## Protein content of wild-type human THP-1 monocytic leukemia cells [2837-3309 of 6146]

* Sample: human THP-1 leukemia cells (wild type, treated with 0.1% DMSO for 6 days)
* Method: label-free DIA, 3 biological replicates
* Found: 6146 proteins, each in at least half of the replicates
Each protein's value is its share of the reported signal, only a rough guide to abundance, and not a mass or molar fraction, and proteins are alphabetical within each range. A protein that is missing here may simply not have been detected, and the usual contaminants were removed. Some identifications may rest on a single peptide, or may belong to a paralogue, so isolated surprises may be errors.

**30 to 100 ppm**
* ABHD16A
* ABT1
* ACTR8
* AGAP2
* AGO2
* ANKRD44
* AP2A2
* ARFGAP1
* ARL6IP5
* ARSB
* ATG16L1
* ATP6V1D
* ATXN2
* BAG1
* BCAP29
* BCHE
* BPTF
* BRI3BP
* C11orf54
* C19orf47
* CALCOCO1
* CAMK2D
* CASP3
* CASP7
* CBX8
* CCDC134
* CCDC25
* CCNT1
* CD101
* CD38
* CD46
* CDC20
* CDK2
* CFDP1
* CHD1L
* CLN6
* CMTM3
* COG5
* COPG2
* COPZ1
* CREB1
* CRELD2
* CRNKL1
* CSF1R
* CTNND1
* CUEDC1
* DBT
* DCAF8
* DCTD
* DCTN3
* DDA1
* DDI2
* DNAJC11
* DNM1
* ECI2
* EEA1
* EEF1AKMT1
* EHMT1
* EIF1AD
* EIF2AK2
* EMC6
* EPS15L1
* ERBIN
* EXOC2
* EXOC4
* EXOC7
* EXOSC9
* FADS1
* FAM114A2
* FANCD2
* FLI1
* FMC1
* FNDC3B
* FOXP1
* FOXRED1
* GABPA
* GABPB1
* GADD45GIP1
* GALNT7
* GCA
* GGA2
* GLA
* GMPPA
* GNL1
* GPALPP1
* GPCPD1
* GPHN
* GPN3
* H2BC12L
* HASPIN
* HDAC4
* HERC1
* HMGCL
* HSF1
* IFI35
* IL17RA
* IL2RG
* IMPACT
* INF2
* INTS1
* IREB2
* IRF2BP1
* ISCA2
* ITGAL
* KAT7
* KBTBD11
* KGD4
* KHDC4
* KHDRBS2
* KTI12
* LAMTOR1
* LARP4
* LYSMD3
* MAN2A1
* MAP1B
* MAP2K6
* MAP4K4
* MAPKAPK3
* MCCC1
* MCU
* MECP2
* MED22
* METTL16
* METTL5
* MIA2
* MOCS3
* MPI
* MRFAP1
* MRPL40
* MRPL55
* MRPS6
* MSTO1
* MTHFD2
* MTHFSD
* MTMR9
* NBAS
* NCDN
* NCKIPSD
* NCOR1
* NDUFS7
* NDUFV3
* NENF
* NEPRO
* NFS1
* NKIRAS2
* NOM1
* NPTN
* NRBP1
* NRF1
* NRM
* NSMCE2
* NSUN5
* NTMT1
* NUCB2
* NUDT3
* NUDT5
* ORC4
* ORC5
* OSBPL1A
* OTULINL
* PAF1
* PATL1
* PBK
* PEF1
* PELO
* PFKFB4
* PGGT1B
* PIP4K2A
* PITPNA
* PLEKHO2
* PMM2
* PPIAL4G
* PRIM1
* PRKCA
* PSD4
* PSMG1
* PTEN
* PTGES2
* PTPN7
* RAB31
* RAB5A
* RASAL3
* RBBP5
* RBBP6
* RBM4B
* RELA
* REPIN1
* RET
* RFLNB
* RGS10
* RHOT1
* RIC8A
* RILPL2
* RNMT
* RPRD2
* RREB1
* RRP15
* RRP8
* RSF1
* RTRAF
* SAP130
* SCARB1
* SCYL1
* SEC11C
* SEC16A
* SEC23A
* SEH1L
* SEL1L
* SFSWAP
* SLC25A15
* SLC35B2
* SLC38A1
* SLC9C1
* SNAP29
* SP3
* SPTLC2
* ST14
* STEEP1
* STRN3
* STX18
* STXBP3
* SYNE3
* TACC3
* TGIF1
* THEM6
* THYN1
* TLL1
* TMEM214
* TMEM245
* TMSB10
* TMT1B
* TPMT
* TRMT61A
* TSR2
* UBA7
* UBE2S
* UBXN4
* UTP14A
* UTP23
* VPS13C
* VPS26B
* VPS45
* WAC
* WDR36
* ZFPL1
* ZNF385A
* ZNF574
* ZNF629

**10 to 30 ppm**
* ABRAXAS2
* ACYP1
* ADA
* AGA
* ALDH1L2
* ALDH3B1
* ALG3
* ALKBH5
* ALX1
* ARID1B
* ARIH2
* ARL3
* ARMC8
* ARMT1
* ARPC1A
* ASH2L
* ASIP
* ATP2B4
* ATP5MF
* ATP6V0D1
* BAG5
* BMP6
* CBR3
* CCDC59
* CCDC88B
* CCDC97
* CCNH
* CD4
* CD99L2
* CDC27
* CDK5
* CDKN2C
* CENPF
* CHAF1A
* CHAF1B
* CHD2
* CHMP2B
* CHMP5
* CHUK
* CLP1
* COX15
* CPM
* CRYZL1
* CYP51A1
* DCAF1
* DCTN4
* DENND3
* DICER1
* DIMT1
* DNAAF10
* DNASE2
* DPH1
* DPP9
* ECHDC1
* EFL1
* EHD1
* EHMT2
* EIF4ENIF1
* ELL
* ELOA
* ELP2
* EML2
* ENOPH1
* EPB41L3
* EPS15
* ERCC5
* FAR2
* FAU
* FBLN7
* FBN2
* FCF1
* FGD3
* FHOD1
* FLYWCH2
* FMR1NB
* FNDC3A
* FRG1
* GGACT
* GLMN
* GMIP
* GOLGA3
* GOLGB1
* GTF3C4
* GTF3C6
* GUF1
* H3-7
* HEATR5B
* HMMR
* HOXA10
* IBA57
* IHO1
* IL15
* IL16
* IL18
* IPO11
* ITGAM
* KEAP1
* KIF15
* L3HYPDH
* LENG8
* LRRC40
* LRSAM1
* LSG1
* LZTFL1
* MAN2B2
* MAPK3
* MARCKSL1
* MBD4
* MCM3AP
* MDC1
* METTL26
* MIEF1
* MIPEP
* MORF4L1
* MRPL4
* MRPL48
* MRPL51
* MRPS21
* MRPS24
* MRPS30
* MSMO1
* MTPAP
* MTPN
* MYOF
* NARF
* NCAPD3
* NCAPG2
* NDC80
* NFATC2
* NOC4L
* NOL10
* NSUN4
* NT5C
* NTPCR
* NUDCD3
* NUMB
* OSGEPL1
* OTUD6B
* PAIP1
* PARL
* PAXBP1
* PCTP
* PDHX
* PDLIM7
* PDRG1
* PFDN1
* PHF14
* PIK3CB
* POGLUT1
* PPP1R2
* PRORP
* PRPS2
* PSMF1
* PTK2B
* PTPMT1
* PTPN9
* PWP1
* PYCR3
* RABGAP1
* RASA3
* REXO4
* RMDN1
* RNF213
* RPIA
* RPP38
* RSBN1L
* SASH3
* SCO2
* SCRN2
* SEC24B
* SEMA4A
* SHPK
* SLC25A12
* SLC25A22
* SLC35E1
* SLC38A2
* SLC38A5
* SLC39A11
* SLFN11
* SMG9
* SMS
* SPAG7
* SPART
* STAG1
* STAT2
* SUGP2
* SUMO3
* SYVN1
* TARBP2
* THEMIS2
* THNSL2
* TIMM21
* TMEM160
* TMEM209
* TOE1
* TRAPPC11
* TREX1
* TRMT1
* TRUB1
* TSPAN14
* TSPAN3
* TSSC4
* TTC5
* TTC9C
* UAP1
* UBE2H
* UBLCP1
* UNC93B1
* USP3
* USP8
* UTP11
* UTP4
* VWA8
* WDFY4
* WDR3
* WDR6
* YME1L1
* YTHDF3
* ZBTB7B
* ZCCHC3
* ZCCHC8
* ZEB2
* ZMYM2
* ZNF24
* ZNF638